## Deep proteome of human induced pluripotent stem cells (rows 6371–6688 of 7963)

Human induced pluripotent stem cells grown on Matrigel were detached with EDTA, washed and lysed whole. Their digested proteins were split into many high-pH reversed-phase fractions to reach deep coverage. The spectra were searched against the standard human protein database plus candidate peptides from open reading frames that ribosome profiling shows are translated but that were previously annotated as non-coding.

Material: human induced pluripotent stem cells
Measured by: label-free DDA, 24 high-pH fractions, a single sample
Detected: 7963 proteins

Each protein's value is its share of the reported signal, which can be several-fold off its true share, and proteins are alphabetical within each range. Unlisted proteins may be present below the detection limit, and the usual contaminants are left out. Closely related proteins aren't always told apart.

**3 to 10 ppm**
gene name	accession	name
ABCB8	Q9NUT2	Mitochondrial potassium channel ATP-binding subunit
ABHD14B	Q96IU4	Putative protein-lysine deacylase ABHD14B
ACADS	P16219	Short-chain specific acyl-CoA dehydrogenase, mitochondrial
ACBD5	Q5T8D3	Acyl-CoA-binding domain-containing protein 5
ADARB1	P78563	Double-stranded RNA-specific editase 1
AFAP1	Q8N556	Actin filament-associated protein 1
AK5	Q9Y6K8	Adenylate kinase isoenzyme 5
ANKRD13A	Q8IZ07	Ankyrin repeat domain-containing protein 13A
ANKRD49	Q8WVL7	Ankyrin repeat domain-containing protein 49
APPL2	Q8NEU8	DCC-interacting protein 13-beta
ARHGAP28	Q9P2N2	Rho GTPase-activating protein 28
ARHGEF9	O43307	Rho guanine nucleotide exchange factor 9
ARRDC1	Q8N5I2	Arrestin domain-containing protein 1
ARSB	P15848	Arylsulfatase B
ATXN1L	P0C7T5	Ataxin-1-like
ATXN7L3	Q14CW9	Ataxin-7-like protein 3
BACH1	O14867	Transcription regulator protein BACH1
BPGM	P07738	Bisphosphoglycerate mutase
C12orf57	Q99622	Protein C10
C8orf58	Q8NAV2	Uncharacterized protein C8orf58
CADM1	Q9BY67	Cell adhesion molecule 1
CARD8	Q9Y2G2	Caspase recruitment domain-containing protein 8
CASD1	Q96PB1	N-acetylneuraminate (7)9-O-acetyltransferase
CASP8AP2	Q9UKL3	CASP8-associated protein 2
CCDC18	Q5T9S5	Coiled-coil domain-containing protein 18
CCDC91	Q7Z6B0	Coiled-coil domain-containing protein 91
CCSER2	Q9H7U1	Serine-rich coiled-coil domain-containing protein 2
CDAN1	Q8IWY9	Codanin-1
CDC25C	P30307	M-phase inducer phosphatase 3
CEP120	Q8N960	Centrosomal protein of 120 kDa
CEP295	Q9C0D2	Centrosomal protein of 295 kDa
CHAC2	Q8WUX2	Glutathione-specific gamma-glutamylcyclotransferase 2
CHPF2	Q9P2E5	Chondroitin sulfate glucuronyltransferase
CLMP	Q9H6B4	CXADR-like membrane protein
CNKSR2	Q8WXI2	Connector enhancer of kinase suppressor of ras 2
CNTFR	P26992	Ciliary neurotrophic factor receptor subunit alpha
COL14A1	Q05707	Collagen alpha-1(XIV) chain
COMMD4	Q9H0A8	COMM domain-containing protein 4
CORO1A	P31146	Coronin-1A
CPT1A	P50416	Carnitine O-palmitoyltransferase 1, liver isoform
CRACD	Q6ZU35	Capping protein-inhibiting regulator of actin dynamics
CRTC2	Q53ET0	CREB-regulated transcription coactivator 2
CRYBB1	P53674	Beta-crystallin B1
D2HGDH	Q8N465	D-2-hydroxyglutarate dehydrogenase, mitochondrial
DCAF5	Q96JK2	DDB1- and CUL4-associated factor 5
DCTN3	O75935	Dynactin subunit 3
DCTN5	Q9BTE1	Dynactin subunit 5
DENND1A	Q8TEH3	DENN domain-containing protein 1A
DEPDC5	O75140	GATOR1 complex protein DEPDC5
DHRS3	O75911	Short-chain dehydrogenase/reductase 3
DNAJC15	Q9Y5T4	DnaJ homolog subfamily C member 15
DOCK2	Q92608	Dedicator of cytokinesis protein 2
DOCK5	Q9H7D0	Dedicator of cytokinesis protein 5
DONSON	Q9NYP3	Protein downstream neighbor of Son
EEIG2	Q5T8I3	EEIG family member 2
EPB41L1	Q9H4G0	Band 4.1-like protein 1
EPHX2	P34913	Bifunctional epoxide hydrolase 2
EPS8L2	Q9H6S3	Epidermal growth factor receptor kinase substrate 8-like protein 2
ERVMER34-1	Q9H9K5	Endogenous retroviral envelope protein HEMO
EVI5L	Q96CN4	EVI5-like protein
FAM177A1	Q8N128	Protein FAM177A1
FAM241B	Q96D05	Protein FAM241B
FAM83F	Q8NEG4	Protein FAM83F
FERMT1	Q9BQL6	Fermitin family homolog 1
FERRY3	Q9NQ89	Ferry endosomal RAB5 effector complex subunit 3
FGD5	Q6ZNL6	FYVE, RhoGEF and PH domain-containing protein 5
FOXA3/FOXA1	P55318	Hepatocyte nuclear factor 3-gamma
FYCO1	Q9BQS8	FYVE and coiled-coil domain-containing protein 1
GAB1	Q13480	GRB2-associated-binding protein 1
GCSH	P23434	Glycine cleavage system H protein, mitochondrial
GEN1	Q17RS7	Flap endonuclease GEN homolog 1
GLRX	P35754	Glutaredoxin-1
GLTP	Q9NZD2	Glycolipid transfer protein
GNB5	O14775	Guanine nucleotide-binding protein subunit beta-5
GPATCH2	Q9NW75	G patch domain-containing protein 2
GPATCH3	Q96I76	G patch domain-containing protein 3
GREB1	Q4ZG55	Protein GREB1
GSDMD	P57764	Gasdermin-D
GSDME	O60443	Gasdermin-E
HDDC3	Q8N4P3	Guanosine-3',5'-bis(diphosphate) 3'-pyrophosphohydrolase MESH1
HINFP	Q9BQA5	Histone H4 transcription factor
HIVEP1	P15822	Zinc finger protein 40
HNMT	P50135	Histamine N-methyltransferase
ICAM3	P32942	Intercellular adhesion molecule 3
ICMT	O60725	Protein-S-isoprenylcysteine O-methyltransferase
ISCA1	Q9BUE6	Iron-sulfur cluster assembly 1 homolog, mitochondrial
KCTD5	Q9NXV2	BTB/POZ domain-containing protein KCTD5
KDM8	Q8N371	Bifunctional peptidase and arginyl-hydroxylase JMJD5
KHK	P50053	Ketohexokinase
KIF13A	Q9H1H9	Kinesin-like protein KIF13A
KIF24	Q5T7B8	Kinesin-like protein KIF24
KLHL12	Q53G59	Kelch-like protein 12
KNSTRN	Q9Y448	Small kinetochore-associated protein
LLPH	Q9BRT6	Protein LLP homolog
LOXL2	Q9Y4K0	Lysyl oxidase homolog 2
MAGI3	Q5TCQ9	Membrane-associated guanylate kinase, WW and PDZ domain-containing protein 3
MAP3K1	Q13233	Mitogen-activated protein kinase kinase kinase 1
MARK4	Q96L34	MAP/microtubule affinity-regulating kinase 4
MAST1	Q9Y2H9	Microtubule-associated serine/threonine-protein kinase 1
MCC	P23508	Colorectal mutant cancer protein
METTL8	Q9H825	tRNA N(3)-cytidine methyltransferase METTL8, mitochondrial
MKNK2	Q9HBH9	MAP kinase-interacting serine/threonine-protein kinase 2
MLF1	P58340	Myeloid leukemia factor 1
MLX	Q9UH92	Max-like protein X
MPV17L2	Q567V2	Mpv17-like protein 2
MROH1	Q8NDA8	Maestro heat-like repeat-containing protein family member 1
MRPS15	P82914	Small ribosomal subunit protein uS15m
MTCL3	Q5TF21	Microtubule cross-linking factor 3
MTHFS	P49914	5-formyltetrahydrofolate cyclo-ligase
NAB2	Q15742	NGFI-A-binding protein 2
NAGPA	Q9UK23	N-acetylglucosamine-1-phosphodiester alpha-N-acetylglucosaminidase
NAPB	Q9H115	Beta-soluble NSF attachment protein
NAT1	P18440	Arylamine N-acetyltransferase 1
NEU3	Q9UQ49	Sialidase-3
NHSL3	Q9P206	NHS-like protein 3
NKTR	P30414	NK-tumor recognition protein
NLK	Q9UBE8	Serine/threonine-protein kinase NLK
NOS1	P29475	Nitric oxide synthase 1
NR2C1	P13056	Nuclear receptor subfamily 2 group C member 1
NTAN1	Q96AB6	Protein N-terminal asparagine amidohydrolase
OGFOD2	Q6N063	2-oxoglutarate and iron-dependent oxygenase domain-containing protein 2
OIP5	O43482	Protein Mis18-beta
ORAI1	Q96D31	Calcium release-activated calcium channel protein 1
OXR1	Q8N573	Oxidation resistance protein 1
PANK2	Q9BZ23	Pantothenate kinase 2, mitochondrial
PARP8	Q8N3A8	Protein mono-ADP-ribosyltransferase PARP8
PCDHGB7	Q9Y5F8	Protocadherin gamma-B7
PCGF1	Q9BSM1	Polycomb group RING finger protein 1
PDE3B	Q13370	cGMP-inhibited 3',5'-cyclic phosphodiesterase 3B
PDSS1	Q5T2R2	All trans-polyprenyl-diphosphate synthase PDSS1
PEX6	Q13608	Peroxisomal ATPase PEX6
PHKA1	P46020	Phosphorylase b kinase regulatory subunit alpha, skeletal muscle isoform
PKN3	Q6P5Z2	Serine/threonine-protein kinase N3
PLAAT3	P53816	Phospholipase A and acyltransferase 3
PLCD3	Q8N3E9	1-phosphatidylinositol 4,5-bisphosphate phosphodiesterase delta-3
PLCL2	Q9UPR0	Inactive phospholipase C-like protein 2
PLCXD1	Q9NUJ7	PI-PLC X domain-containing protein 1
PLSCR1	O15162	Phospholipid scramblase 1
POLD3	Q15054	DNA polymerase delta subunit 3
PPM1D	O15297	Protein phosphatase 1D
PPP2R3A	Q06190	Serine/threonine-protein phosphatase 2A regulatory subunit B'' subunit alpha
PREX1	Q8TCU6	Phosphatidylinositol 3,4,5-trisphosphate-dependent Rac exchanger 1 protein
PRXL2C	Q7RTV5	Peroxiredoxin-like 2C
PTTG1/PTTG2	O95997	Securin
RAB23	Q9ULC3	Ras-related protein Rab-23
RAB4B	P61018	Ras-related protein Rab-4B
RAD23A	P54725	UV excision repair protein RAD23 homolog A
RADX	Q6NSI4	RPA-related protein RADX
RBM41	Q96IZ5	RNA-binding protein 41
RBMS1/RBMS2	P29558	RNA-binding motif, single-stranded-interacting protein 1
RC3H2	Q9HBD1	Roquin-2
REST	Q13127	RE1-silencing transcription factor
RHOBTB3	O94955	Rho-related BTB domain-containing protein 3
RHPN1	Q8TCX5	Rhophilin-1
RIN1	Q13671	Ras and Rab interactor 1
RIOK3	O14730	Serine/threonine-protein kinase RIO3
RNF13	O43567	E3 ubiquitin-protein ligase RNF13
RNF14	Q9UBS8	E3 ubiquitin-protein ligase RNF14
RNF145	Q96MT1	RING finger protein 145
RNF170	Q96K19	E3 ubiquitin-protein ligase RNF170
ROMO1	P60602	Reactive oxygen species modulator 1
RPS6KA2	Q15349	Ribosomal protein S6 kinase alpha-2
RPS6KA4	O75676	Ribosomal protein S6 kinase alpha-4
RPS6KA6	Q9UK32	Ribosomal protein S6 kinase alpha-6
RTKN2	Q8IZC4	Rhotekin-2
SART3	F8VV04	
SDHAF2	Q9NX18	Succinate dehydrogenase assembly factor 2, mitochondrial
SELENOS	Q9BQE4	Selenoprotein S
SERINC5	Q86VE9	Serine incorporator 5
SESN1	Q9Y6P5	Sestrin-1
SH3BP5L	Q7L8J4	SH3 domain-binding protein 5-like
SIAE	Q9HAT2	Sialate O-acetylesterase
SIRPB1/SIRPA	Q5TFQ8	Signal-regulatory protein beta-1 isoform 3
SKA1	Q96BD8	SKA complex subunit 1
SLC20A2	Q08357	Sodium-dependent phosphate transporter 2
SLC39A6	Q13433	Zinc transporter ZIP6
SLC7A5	Q01650	Large neutral amino acids transporter small subunit 1
SMAP2	Q8WU79	Stromal membrane-associated protein 2
SMTN	P53814	Smoothelin
SNRNP27	Q8WVK2	U4/U6.U5 small nuclear ribonucleoprotein 27 kDa protein
SNTB2	Q13425	Beta-2-syntrophin
SORBS2	O94875	Sorbin and SH3 domain-containing protein 2
SPCS3	P61009	Signal peptidase complex subunit 3
SREBF1	P36956	Sterol regulatory element-binding protein 1
STEEP1	Q9H5V9	STING ER exit protein
STK33	Q9BYT3	Serine/threonine-protein kinase 33
STK35	Q8TDR2	Serine/threonine-protein kinase 35
STX2	P32856	Syntaxin-2
SUN2	Q9UH99	SUN domain-containing protein 2
SURF2	Q15527	Surfeit locus protein 2
TATDN3	Q17R31	Deoxyribonuclease TATDN3
TECPR2	O15040	Tectonin beta-propeller repeat-containing protein 2
TEP1	Q99973	Telomerase protein component 1
TEX2	Q8IWB9	Testis-expressed protein 2
THAP9	Q9H5L6	DNA transposase THAP9
TMEM102	Q8N9M5	Transmembrane protein 102
TMEM175	Q9BSA9	Endosomal/lysosomal proton channel TMEM175
TMEM94	Q12767	Transmembrane protein 94
TMSB4X	P62328	Thymosin beta-4
TOLLIP	Q9H0E2	Toll-interacting protein
TRAF3IP2	O43734	E3 ubiquitin ligase TRAF3IP2
TRERF1	Q96PN7	Transcriptional-regulating factor 1
TRIM21	P19474	E3 ubiquitin-protein ligase TRIM21
TRIM37	O94972	E3 ubiquitin-protein ligase TRIM37
TRIM41	Q8WV44	E3 ubiquitin-protein ligase TRIM41
TRIM46	Q7Z4K8	Tripartite motif-containing protein 46
TRPM7	Q96QT4	Transient receptor potential cation channel subfamily M member 7
TSC22D4	Q9Y3Q8	TSC22 domain family protein 4
TYW5	A2RUC4	tRNA wybutosine-synthesizing protein 5
UBAC1	Q9BSL1	Ubiquitin-associated domain-containing protein 1
UBE2L6	O14933	Ubiquitin/ISG15-conjugating enzyme E2 L6
UEVLD	Q8IX04	Ubiquitin-conjugating enzyme E2 variant 3
VPS37A	Q8NEZ2	Vacuolar protein sorting-associated protein 37A
WDR19	Q8NEZ3	WD repeat-containing protein 19
WDR76	Q9H967	WD repeat-containing protein 76
WHR1	P49842	Winged helix repair factor 1
XPR1	Q9UBH6	Solute carrier family 53 member 1
ZBTB8A	Q96BR9	Zinc finger and BTB domain-containing protein 8A
ZGRF1	Q86YA3	5'-3' DNA helicase ZGRF1
ZKSCAN5	Q9Y2L8	Zinc finger protein with KRAB and SCAN domains 5
ZNF101	Q8IZC7	Zinc finger protein 101
ZNF205	O95201	Transcriptional repressor RHIT
ZNF26	P17031	Zinc finger protein 26
ZNF300	Q96RE9	Zinc finger protein 300
ZNF331	Q9NQX6	Zinc finger protein 331
ZNF354A	O60765	Zinc finger protein 354A
ZNF552	Q9H707	Zinc finger protein 552
ZNF567	Q8N184	Zinc finger protein 567
ZNF7	P17097	Zinc finger protein 7
ZNF737	O75373	Zinc finger protein 737
ZNF761	Q86XN6	Zinc finger protein 761
ZNF773	Q6PK81	Zinc finger protein 773
ZNF776	Q68DI1	Zinc finger protein 776
ZNF829	Q3KNS6	Zinc finger protein 829
ZRANB3	Q5FWF4	DNA annealing helicase and endonuclease ZRANB3

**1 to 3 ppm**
symbol	accession	name
ANKRD10	Q9NXR5	Ankyrin repeat domain-containing protein 10
ANOS1	P23352	Anosmin-1
ATXN3	P54252	Ataxin-3
B9D1	Q9UPM9	B9 domain-containing protein 1
BRSK1	Q8TDC3	Serine/threonine-protein kinase BRSK1
C2CD2	Q9Y426	C2 domain-containing protein 2
C2orf49	Q9BVC5	Ashwin
CBARP	Q8N350	Voltage-dependent calcium channel beta subunit-associated regulatory protein
CEP89	Q96ST8	Centrosomal protein of 89 kDa
CKAP2L	Q8IYA6	Cytoskeleton-associated protein 2-like
COMTD1	Q86VU5	Catechol O-methyltransferase domain-containing protein 1
CSPP1	Q1MSJ5	Centrosome and spindle pole-associated protein 1
CTDSPL/CTDSP1	O15194	CTD small phosphatase-like protein
CTSZ	Q9UBR2	Cathepsin Z
CXorf38	Q8TB03	Uncharacterized protein CXorf38
CYRIA	Q9H0Q0	CYFIP-related Rac1 interactor A
DIPK2A	Q8NDZ4	Divergent protein kinase domain 2A
DNAJB14	Q8TBM8	DnaJ homolog subfamily B member 14
DNAJC25	Q9H1X3	DnaJ homolog subfamily C member 25
DNTTIP1	Q9H147	Deoxynucleotidyltransferase terminal-interacting protein 1
EIF2AK1	Q9BQI3	Eukaryotic translation initiation factor 2-alpha kinase 1
EML2	O95834	Echinoderm microtubule-associated protein-like 2
EXO1	Q9UQ84	Exonuclease 1
FANCG	O15287	Fanconi anemia group G protein
FGFR4	P22455	Fibroblast growth factor receptor 4
FSAF1	Q8NDD1	40S small subunit processome assembly factor 1
GABRA3	P34903	Gamma-aminobutyric acid receptor subunit alpha-3
GEMIN8	Q9NWZ8	Gem-associated protein 8
GGA1	Q9UJY5	ADP-ribosylation factor-binding protein GGA1
GPN3	Q9UHW5	GPN-loop GTPase 3
GPR89A/GPR89B	B7ZAQ6	Golgi pH regulator A
HEXIM2	Q96MH2	Protein HEXIM2
HRC	P23327	Sarcoplasmic reticulum histidine-rich calcium-binding protein
IFT52	Q9Y366	Intraflagellar transport protein 52 homolog
KIZ	Q2M2Z5	Centrosomal protein kizuna
KLHL15	Q96M94	Kelch-like protein 15
KPTN	Q9Y664	KICSTOR complex protein kaptin
LGR4	Q9BXB1	Leucine-rich repeat-containing G-protein coupled receptor 4
LRP6	O75581	Low-density lipoprotein receptor-related protein 6
LYSMD1	Q96S90	LysM and putative peptidoglycan-binding domain-containing protein 1
MTMR7	Q9Y216	Phosphatidylinositol-3-phosphate phosphatase MTMR7
MTRF1	O75570	Peptide chain release factor 1, mitochondrial
MVB12A	Q96EY5	Multivesicular body subunit 12A
NAT14	Q8WUY8	Probable N-acetyltransferase 14
NBR1	Q14596	Next to BRCA1 gene 1 protein
NCS1	P62166	Neuronal calcium sensor 1
NEIL1	Q96FI4	Endonuclease 8-like 1
NFASC	O94856	Neurofascin
NHS	Q6T4R5	Actin remodeling regulator NHS
NMU	P48645	Neuromedin-U
NSUN7	Q8NE18	Putative methyltransferase NSUN7
OTUD3	Q5T2D3	OTU domain-containing protein 3
PANX1	Q96RD7	Pannexin-1
PECR	Q9BY49	Peroxisomal trans-2-enoyl-CoA reductase
PLEKHH3	Q7Z736	Pleckstrin homology domain-containing family H member 3
POC1A	Q8NBT0	POC1 centriolar protein homolog A
PPP3CC	P48454	Serine/threonine-protein phosphatase 2B catalytic subunit gamma isoform
PTPDC1	A2A3K4	Protein tyrosine phosphatase domain-containing protein 1
PTPRA	P18433	Receptor-type tyrosine-protein phosphatase alpha
PYURF	Q96I23	Protein preY, mitochondrial
RDH10	Q8IZV5	Retinol dehydrogenase 10
RGP1	Q92546	RAB6A-GEF complex partner protein 2
RNFT2	Q96EX2	E3 ubiquitin-protein ligase RNFT2
SDC1	P18827	Syndecan-1
SERINC1	Q9NRX5	Serine incorporator 1
SNAPC1	Q16533	snRNA-activating protein complex subunit 1
SNF8	Q96H20	Vacuolar-sorting protein SNF8
SNX19	Q92543	Sorting nexin-19
SOCS6	O14544	Suppressor of cytokine signaling 6
SPRYD3	Q8NCJ5	SPRY domain-containing protein 3
SS18	Q15532	Protein SSXT
ST6GALNAC3	Q8NDV1	Alpha-N-acetylgalactosaminide alpha-2,6-sialyltransferase 3
STXBP5	Q5T5C0	Syntaxin-binding protein 5
TTLL5	Q6EMB2	Tubulin polyglutamylase TTLL5
UNK	Q9C0B0	RING finger protein unkempt homolog
ZCCHC2	Q9C0B9	Zinc finger CCHC domain-containing protein 2
ZNF212/ZNF783/ZNF746	Q9UDV6	Zinc finger protein 212
ZNF235	Q14590	Zinc finger protein 235
ZNF320	A2RRD8	Zinc finger protein 320
ZNF614	Q8N883	Zinc finger protein 614
ZNF766	Q5HY98	Zinc finger protein 766
ZNF878	C9JN71	Zinc finger protein 878
ZSWIM1	Q9BR11	Zinc finger SWIM domain-containing protein 1